## YTH domain-containing protein ECT2 (ECT2), Arabidopsis thaliana

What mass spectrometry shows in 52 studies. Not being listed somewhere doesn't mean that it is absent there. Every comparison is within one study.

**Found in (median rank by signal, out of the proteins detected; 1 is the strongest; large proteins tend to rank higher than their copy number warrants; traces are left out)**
mature pollen	#220 of 3700 (1 study)
embryo	#350 of 1900 (1 study)
cell suspension culture	#960 of 4800 (1 study)
leaf	#1100 of 2900 (6 studies, 410 to 2100)
cultured cells	#1200 of 3500 (3 studies, 730 to 2400)
root	#1900 of 6600 (5 studies, 950 to 3700)
whole plant	#1700 of 4600 (5 studies, 1300 to 2400)
seedling	#1700 of 4000 (17 studies, middle half 1100 to 2000)
shoot	#2000 of 4400 (5 studies, 1300 to 3500)
leaf epidermis (Arabidopsis thaliana with Fusarium graminearum)	#2200 of 3600 (1 study)
leaf epidermis	#2500 of 3700 (1 study)
seed	#3600 of 7800 (1 study)
rosette	#2600 of 3800 (3 studies, 1500 to 3100)

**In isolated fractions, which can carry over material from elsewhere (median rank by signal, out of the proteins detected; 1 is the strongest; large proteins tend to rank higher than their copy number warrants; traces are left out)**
leaf, cell wall	#570 of 2300 (1 study)
cell suspension culture, soluble fraction	#1400 of 6000 (1 study)

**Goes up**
phosphate vs phosphate-starved, in Arabidopsis thaliana suspension cell cultures: 1.7x (n=4)
combined high light and chilling stress (72 h) vs control conditions, in Col-0, in rosette leaves of Arabidopsis thaliana Col-0 plants: 2.2x (n=3)
26 h vs 6 h after imbibition, in seeds of Arabidopsis thaliana Col-0: 5.3x (n=3)

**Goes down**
72 h vs 48 h after imbibition, in seeds of Arabidopsis thaliana Col-0: 1.7x (n=3)
heterozygous uS10c deletion vs wild type, in 3-day-old Arabidopsis thaliana seedlings: 2x (n=3)
carbon starvation vs control with carbon, in Arabidopsis thaliana Col-0 plants: 3.5x (n=4)
nitrogen starvation vs control with nitrogen, in Arabidopsis thaliana Col-0 plants: 2.1x (n=4)
carbon starvation vs control with carbon, in atg5 knockout, in Arabidopsis thaliana plants: 9.7x (n=4)
nitrogen starvation vs control with nitrogen, in atg5 knockout, in Arabidopsis thaliana plants: 1.7x (n=4); this study has 3 more such comparisons

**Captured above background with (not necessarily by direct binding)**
tagged bait pull-down vs empty vector pull-down, in TAP pull-downs from Arabidopsis thaliana cell cultures: 6.9x (n=3)
UV crosslinked vs non-crosslinked oligo(dT) capture, in oligo(dT) RNA interactome capture pull-downs from leaves of mature Arabidopsis thaliana Col-0 plants: quantified only in UV crosslinked (n=4)
BIN2-YFP-TurboID vs YFP-YFP-TurboID proximity labeling, in transgenic Arabidopsis thaliana seedlings expressing TurboID fusions, grown 16 days on 14N or 15N medium: 9.1x (n=2)
RPL18 pull-down vs Col-0 control, in immunoprecipitates from mitochondria-enriched fractions of Arabidopsis thaliana seedlings: quantified only in RPL18 IP (n=2)
GFP-AGO1 pull-down vs Col-0 (no GFP) control pull-down, both after 1 h at 37°C, in anti-GFP pull-downs from Arabidopsis thaliana seedlings: 16x (n=4)

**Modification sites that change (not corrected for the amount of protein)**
K35 ubiquitination (K-ε-GG) (Q9LJE5): dexamethasone (10 µM, 6 h, VND7 induction) vs mock, in VND7-VP16-GR line, in 10-day-old Arabidopsis thaliana seedlings: 2x higher (n=4)